**Homo sapiens NFYA, Nuclear transcription factor Y subunit alpha**

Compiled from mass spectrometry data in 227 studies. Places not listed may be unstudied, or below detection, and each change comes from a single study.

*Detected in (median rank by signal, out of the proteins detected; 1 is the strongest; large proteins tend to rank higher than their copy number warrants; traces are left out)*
- SK-N-BE(2)-C cells [#830 of 4700 (1 study)]
- HEK293T cells (Homo sapiens with Severe acute respiratory syndrome coronavirus 2) [#950 of 5200 (1 study)]
- BeWo b30 cells [#1300 of 4000 (1 study)]
- spleen [#1200 of 3200 (1 study)]
- AMO-1 cells [#1600 of 5300 (1 study)]
- MV4-11 cells [#1500 of 3400 (2 studies, 1300 to 1700)]
- SK-MEL-239 cells [#1900 of 4700 (1 study)]
- U2OS cells [#2400 of 6400 (5 studies, 1900 to 5100)]
- NCI-H929 cells [#2800 of 8500 (1 study)]
- cancer cell lines [#2500 of 6600 (1 study)]
- K029A cells [#2500 of 6300 (1 study)]
- AML cells [#2500 of 6000 (1 study)]
- AML blasts [#2500 of 5800 (2 studies, 2100 to 2900)]
- JJN-3 cells [#3100 of 8400 (1 study)]
- BT-20 cells [#2100 of 4000 (1 study)]
- HEK293 Flp-In cells [#3100 of 8400 (1 study)]
- pericytes (Homo sapiens with Severe acute respiratory syndrome coronavirus 2) [#2700 of 6500 (1 study)]
- iPSC-derived cardiomyocytes [#3200 of 8500 (2 studies, 2500 to 3900)]
- monocytes [#2200 of 3900 (1 study)]
- conventional CD4+ T cells [#1900 of 3000 (1 study)]
- OCI-AML2 cells [#1900 of 2700 (1 study)]
- HMy2.C1R cells [#3100 of 7700 (1 study)]
- jejunal enteroids [#3000 of 6700 (1 study)]
- HPB-ALL cells [#2100 of 3200 (1 study)]
- Ishikawa cells [#3000 of 6800 (1 study)]
- pericytes (Homo sapiens with Human immunodeficiency virus 1 with Severe acute respiratory syndrome coronavirus 2) [#3000 of 6500 (1 study)]
- regulatory T cells [#2000 of 3100 (1 study)]
- Kasumi-1 cells [#2500 of 4500 (1 study)]
- peripheral blood mononuclear cells [#2900 of 5900 (2 studies, 2600 to 3300)]
- HK-2 cells [#2600 of 4600 (2 studies, 2400 to 2800)]
- DLD-1 cells [#3700 of 8900 (3 studies, 3200 to 6400)]
- OCI-AML3 cells [#2300 of 3500 (2 studies, 2000 to 2700)]
- ERα-CALUX cells [#2700 of 4700 (1 study)]
- HEK293T cells [#3100 of 5800 (13 studies, middle half 2700 to 3700)]
- pluripotent stem cells [#3000 of 5600 (1 study)]
- WaGa cells (Homo sapiens with Merkel cell polyomavirus) [#2600 of 4200 (1 study)]
- Jurkat cells [#3300 of 6400 (10 studies, middle half 1900 to 3900)]
- cancer-associated fibroblasts [#3400 of 6700 (2 studies, 2900 to 3800)]
- MM.1S cells [#3400 of 6800 (3 studies, 3200 to 3500)]
- HepG2 cells [#3700 of 7800 (7 studies, 2000 to 5300)]
- SW620 cells [#3500 of 6800 (3 studies, 3300 to 4100)]
- NB4 cells [#2600 of 3800 (1 study)]
- pericytes [#3400 of 6500 (1 study)]
- monocyte-derived macrophages [#3200 of 5800 (1 study)]
- monocyte-derived mature dendritic cells [#2700 of 3900 (1 study)]
- Flp-In 293 cells [#3800 of 7700 (1 study)]
- SUM159PT cells [#3300 of 6000 (2 studies, 2800 to 3800)]
- Ramos cells [#3500 of 6700 (2 studies, 2800 to 4300)]
- peripheral blood leukemia cells [#3200 of 5600 (2 studies)]
- K562 cells [#3800 of 7600 (8 studies, middle half 2900 to 4600)]
- OVCAR-3 cells [#3700 of 7300 (1 study)]
- NCI-H292 cells [#3400 of 6000 (1 study)]
- KMS-34 cells [#3000 of 4700 (1 study)]
- induced pluripotent stem cells [#3800 of 7700 (4 studies, 1300 to 4900)]
- MDA-MB-231 cells [#3500 of 6400 (5 studies, 3200 to 4900)]
- MOLT-4 cells [#3300 of 5600 (2 studies, 3100 to 3500)]
- jejunal enterocytes [#3500 of 6200 (1 study)]
- CD34+ bone marrow cells [#2800 of 4100 (1 study)]
- LGG275 astrocytoma cells [#3300 of 5300 (1 study)]
- Caco-2 cells (Homo sapiens with Severe acute respiratory syndrome coronavirus 2) [#3900 of 7400 (1 study)]
- jejunal mucosa [#3600 of 6400 (1 study)]
- memory T cells [#3400 of 5500 (1 study)]
- A375 cells [#4100 of 8000 (2 studies, 4000 to 4200)]
- fibroblasts [#4000 of 7600 (1 study)]
- THP-1 cells [#3500 of 5900 (6 studies, 1400 to 4600)]
- OV231 cells [#3900 of 7200 (1 study)]
- HCT116 cells [#3700 of 6500 (10 studies, middle half 3200 to 4800)]
- Caco-2 cells [#4000 of 7400 (1 study)]
- T-REx-293 cells [#3900 of 7100 (2 studies, 3600 to 4300)]
- RPMI-8226 cells [#3700 of 6200 (2 studies, 3100 to 4400)]
- CD34+ hematopoietic stem/progenitor cells [#4000 of 7000 (1 study)]
- T cells [#3600 of 5400 (1 study)]
- leukemic stem/progenitor cells [#4300 of 7800 (1 study)]
- lentoid bodies [#4600 of 8700 (1 study)]
- prostate cancer cells [#4800 of 9600 (1 study)]
- NALM-6 cells [#4400 of 8100 (1 study)]
- MCF7 cells [#4300 of 7500 (8 studies, middle half 2800 to 5400)]
- neutrophils [#3500 of 5000 (1 study)]
- medulloblastoma [#4200 of 7200 (1 study)]
- HEK293 cells [#4200 of 7100 (16 studies, middle half 3600 to 5000)]
- peripheral blood AML blasts [#3700 of 5500 (1 study)]
- MIA PaCa-2 cells [#4100 of 7000 (3 studies, 3900 to 4200)]
- embryonic stem cells [#4500 of 8300 (2 studies, 3400 to 5600)]
- cerebral organoids [#3900 of 6100 (2 studies, 3700 to 4100)]
- iPSC-derived macrophages [#4800 of 9100 (1 study)]
- A549-ACE2 cells (Homo sapiens with Severe acute respiratory syndrome coronavirus 2) [#3600 of 5200 (1 study)]
- A549 cells [#4500 of 8100 (5 studies, 3500 to 5400)]
- Huh7 cells (Homo sapiens with SARS coronavirus) [#4000 of 6500 (1 study)]
- SK-N-BE(2) cells [#3900 of 6000 (1 study)]
- mobilized peripheral blood CD34+ cells [#4600 of 8300 (1 study)]
- OVCAR-8 cells [#4000 of 6000 (1 study)]
- prostate cancer organoids [#4300 of 7100 (1 study)]
- GSC456 glioblastoma stem cells [#4300 of 7000 (1 study)]
- ovarian tumor [#4400 of 7300 (3 studies, 4400 to 5500)]
- HT-29 cells [#4900 of 9100 (3 studies, 3400 to 5200)]
- LM2 cells [#4400 of 7400 (1 study)]
- gastric cancer cell lines [#4500 of 7500 (1 study)]
- OPM-2 cells [#4700 of 8100 (1 study)]
- HAP1 cells [#4500 of 7300 (4 studies, 3500 to 5000)]
- Calu-3 cells [#4500 of 7400 (2 studies, 4100 to 4900)]
- RKO cells [#4000 of 5900 (1 study)]
- LS174T cells [#4100 of 6000 (1 study)]
- MCF10A cells [#4500 of 7400 (3 studies, 2900 to 5900)]
- LP-1 cells [#4800 of 8100 (1 study)]
- OCI-Ly1 cells [#4700 of 7900 (1 study)]
- SK-MEL-147 cells [#4700 of 8000 (1 study)]
- Huh7 cells [#4700 of 7900 (6 studies, 1800 to 5700)]
- LPS141 cells [#4800 of 8200 (1 study)]
- Merkel cell carcinoma xenograft tumor (Homo sapiens with Mus musculus) [#5500 of 11000 (1 study)]
- SH-SY5Y cells [#4700 of 7500 (5 studies, 3900 to 6200)]
- colorectal cancer organoids [#4300 of 6400 (1 study)]
- U937 cells [#4500 of 6800 (2 studies, 4000 to 4900)]
- SKOV3-IP1 cells [#4300 of 6300 (1 study)]
- colorectal tumor [#5500 of 10000 (1 study)]
- Calu-3 cells (Homo sapiens with Severe acute respiratory syndrome coronavirus 2) [#4800 of 7500 (2 studies, 4500 to 5000)]
- KM12SM cells [#4500 of 6700 (1 study)]
- retinal pigment epithelium [#4700 of 7100 (1 study)]
- CD4+ T cells [#4900 of 7700 (2 studies, 4800 to 5100)]
- PANC-1 cells [#5100 of 8200 (2 studies, 4300 to 5900)]
- 293T cells (Homo sapiens with Severe acute respiratory syndrome coronavirus 2) [#4900 of 7600 (1 study)]
- 293T cells [#5000 of 7600 (1 study)]
- 1321N1 cells [#6000 of 11000 (1 study)]
- KM12C cells [#4700 of 6800 (1 study)]
- Huh7 cells (Homo sapiens with Severe acute respiratory syndrome coronavirus 2) [#5100 of 7600 (1 study)]
- trophectoderm-like cells [#5400 of 8600 (1 study)]
- HT-1080 cells [#5400 of 8200 (1 study)]
- BLM cells [#5200 of 7700 (1 study)]
- KBM-7 cells [#5300 of 7500 (1 study)]
- brain endothelial cells [#5600 of 8500 (1 study)]
- NCI-H2030 cells [#5500 of 7900 (1 study)]
- NCI-H1975 cells [#5500 of 7900 (1 study)]
- HUVEC [#5800 of 8500 (1 study)]
- aortic endothelial cells [#5800 of 8600 (1 study)]
- LS180 cells [#6600 of 11000 (1 study)]
- SK-MEL-28 cells [#6600 of 11000 (1 study)]
- cultured cancer cells [#5800 of 8300 (1 study)]
- lung endothelial cells [#5900 of 8500 (1 study)]
- MDA-MB-468 cells [#6800 of 11000 (1 study)]

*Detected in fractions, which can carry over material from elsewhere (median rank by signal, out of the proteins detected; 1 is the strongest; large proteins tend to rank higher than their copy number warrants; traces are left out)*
- BEAS-2B cells, nucleus [#470 of 3600 (1 study)]
- HEK293F cells, cytosol [#730 of 2900 (1 study)]
- HEK293 cells, nucleoplasm [#970 of 4000 (1 study)]

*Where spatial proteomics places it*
- nucleus [NCI-H1568 cells, NCI-H2009 cells, NCI-H727 cells, HEK293 cells]
- nucleosol [HCC827 cells, MCF7 cells, NCI-H322 cells]
- chromatin [A549 cells]

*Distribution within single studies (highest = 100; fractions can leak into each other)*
- haematopoietic and lymphoid cancer cell lines 100, bone cancer cell lines 46, prostate cancer cell lines 42, urinary tract cancer cells 42, down to thyroid cancer cells 20
- Hep3B cells 100, PH5CH hepatocytes 78, Huh7 cells 50, HepG2 cells 49, down to PLC/PRF/5 cells 27
- Jurkat cells 100, LPS141 cells 67, SK-MEL-147 cells 64, K562 cells 58, down to SK-MEL-2 cells 32
- U2OS cells 100, Jurkat cells 74, MCF7 cells 56, LNCaP cells 55, down to A549 cells 16
- Hep3B cells 100, PH5CH cells 77, Huh7 cells 50, HepG2 cells 49, down to PLC/PRF/5 cells 27
- fractions of neural stem cells: nucleus 100, whole 35, cytosol 24

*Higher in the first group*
- embryoid bodies vs iPSCs, in embryoid bodies differentiated from human hi12 iPSCs vs human hi12 induced pluripotent stem cells: 2.3x (n=3)
- activation for 6 h vs unstimulated, in human Jurkat T cells: 2.3x (n=3)
- VZV infection (30 h) vs uninfected, in human SK-N-BE2 neuroblastoma cells: quantified only in VZV 30 h (n=4)

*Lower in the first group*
- EBV infection (4 days) vs uninfected, in primary B cells isolated from human peripheral blood and cultured: 1.8x (n=3)
- EBV infection (7 days) vs uninfected, in primary B cells isolated from human peripheral blood and cultured: 1.5x (n=3)
- EBV infection (14 days) vs uninfected, in primary B cells isolated from human peripheral blood and cultured: 1.9x (n=3)
- EBV infection (28 days) vs uninfected, in primary B cells isolated from human peripheral blood and cultured: 2x (n=3)
- MLN4924 vs DMSO in complete medium, in human HEK293T cells: 1.6x (n=4)
- MARCHF6 knockout vs non-targeting control, in human HEK293T cells: 1.5x (n=3)
- 14 days on 3D PDMS scaffolds vs day 0, in CD34-positive hematopoietic stem cells from mobilized peripheral blood of healthy donors, expanded in vitro: 1.5x (n=4)
- replicative senescent vs proliferative, both ATP-supplemented, in NP-40-soluble fraction of human IMR90 lung fibroblasts: 1.7x (n=4)
- hydrogen peroxide (2 h, lysed 24 h later) vs untreated, in proliferative early-passage human IMR90 lung fibroblasts: 1.6x (n=3)
- ATG12 knockout vs wild type, in day-12 induced neurons derived from human H9 embryonic stem cells: 1.5x (n=3)
- day 7 of neuronal induction vs undifferentiated iPSCs, in human iPSC-derived cells carrying doxycycline-inducible NGN2, cultured feeder-free: 2.2x (n=3)
- day 14 of neuronal induction vs undifferentiated iPSCs, in human iPSC-derived cells carrying doxycycline-inducible NGN2, cultured feeder-free: 2.2x (n=3)
- day 9 of differentiation vs day 0 iPSCs, in human Ff-I01 iPSCs differentiated into hepatocyte-like cells in 2D culture: 1.7x (n=3)
- day 11 of differentiation vs day 0 iPSCs, in human Ff-I01 iPSCs differentiated into hepatocyte-like cells in 2D culture: 13x (n=3)
- day 13 of differentiation vs day 0 iPSCs, in human Ff-I01 iPSCs differentiated into hepatocyte-like cells in 2D culture: 18x (n=3)
- day 17 of differentiation vs day 0 iPSCs, in human Ff-I01 iPSCs differentiated into hepatocyte-like cells in 2D culture: 69x (n=2)
- day 21 of differentiation vs day 0 iPSCs, in human Ff-I01 iPSCs differentiated into hepatocyte-like cells in 2D culture: 240x (n=3)
- 100 nM CG-428 (2 h) vs DMSO, in human KM-12 colorectal cancer cells: 2.2x (n=3)
- radioresistant vs parental (radiosensitive), in human MDA-MB-231 triple-negative breast cancer cells: 1.8x (n=3)
- EZH2 inhibitor vs DMSO, in human OCI-Ly18 diffuse large B cell lymphoma cells: 1.6x (n=4)
- DOT1L inhibitor plus EZH2 inhibitor vs DMSO, in human OCI-Ly18 diffuse large B cell lymphoma cells: 1.6x (n=4)
- wheldone (1 µM, 24 h) vs DMSO, in human OVCAR3 ovarian cancer cells: 1.5x (n=3)
- retinoic acid in 3% FBS for 6 days vs undifferentiated, in human SH-SY5Y neuroblastoma cells: 6x (n=3)
- PMA-differentiated M0 macrophages vs undifferentiated THP-1 monocytes, in PMA-differentiated human THP-1 macrophages vs human THP-1 cells: 3x (n=3)
- temozolomide for 6 days vs untreated, in human U251 glioblastoma cells under continuous temozolomide treatment: 3x (n=5)
- DON vs untreated, in human U937 promonocytic cells: 1.3x (n=3)

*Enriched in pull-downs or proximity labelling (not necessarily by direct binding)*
- anti-IGF2BP3 pull-down vs control IgG, DMSO vehicle, in anti-IGF2BP3 or control IgG immunoprecipitates from human HCT116 cells: quantified only in IGF2BP3 DMSO (n=3)
- GlcNAz labeling vs no GlcNAz, in GlcNAz click-chemistry pull-downs from human HEK293T cells: 11x (n=3)
- nucleosome pull-down vs empty beads, in streptavidin-bead pull-downs from human HEK293T cell lysate: quantified only in nucleosome (n=3)
- chromatosome (unmodified H1.2) pull-down vs empty beads, in streptavidin-bead pull-downs from human HEK293T cell lysate: quantified only in chromatosome unmodified (n=3)
- wild-type promoter bait vs mutated promoter bait, in DNA-bait pull-downs from extracts of human acute leukemia cells: quantified only in promoter wild-type (n=4)

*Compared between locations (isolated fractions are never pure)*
- nucleus vs cytosol, resting cells, in Homo sapiens CD4+ T cells: 3.6x higher (n=3)
- nucleus vs cytoplasm in mock-infected cells, in Homo sapiens cultured cells: 7.4x higher (n=4)
- HepG2 cells vs PH5CH hepatocytes, in Homo sapiens: 1.6x lower (n=3)
- nucleus vs whole cell input, in human neural stem cells: 2.9x higher (n=4)
- nucleus vs cytosol, in human neural stem cells: 4.1x higher (n=4)

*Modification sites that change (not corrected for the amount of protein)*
- S326 phosphorylation (P23511): 30 min anti-IgM stimulation vs unstimulated, both with DMSO solvent, in human BL-2 Burkitt lymphoma cells: 1.6x lower (n=2)
- S326 phosphorylation (P23511): MRTX1257 (24 h) vs DMSO, in human NCI-H358 lung cancer cells: 1.4x higher (n=4)
- S326 phosphorylation (P23511): brigatinib (2.5 µM, 24 h) vs untreated, in human OVCAR-8 ovarian cancer cells: 1.5x higher (n=3)
- S326 phosphorylation (P23511): DYRK1A(WT)-SFB overexpression vs parental, in human RPE-1 retinal pigment epithelial cells: 1.5x lower (n=4)
- S326 phosphorylation (P23511): kinase-dead DYRK1A(K188R)-SFB vs wild-type DYRK1A-SFB overexpression, in human RPE-1 retinal pigment epithelial cells: 1.5x higher (n=4)
- S326 phosphorylation (P23511): 4 days vs 0 min of differentiation, in human pluripotent stem cells differentiating into cerebral organoids: 1.4x higher (n=4)
- S326 phosphorylation (P23511): 8 days vs 0 min of differentiation, in human pluripotent stem cells differentiating into cerebral organoids: 1.5x higher (n=4)
- Y266 tyrosine phosphorylation (P23511): CSK inhibitor (15 min) vs DMSO, in human DOHH2 B-cell lymphoma cells: 1.8x lower (n=3)
- Y266 tyrosine phosphorylation (P23511): CSK inhibitor (120 min) vs DMSO, in human DOHH2 B-cell lymphoma cells: 3x lower (n=3)
- Y266 tyrosine phosphorylation (P23511): 3-IB-PP1 (15 min) vs DMSO, in human TMD8 B-cell lymphoma cells expressing analog-sensitive CSK-T266G: 2.6x lower (n=2)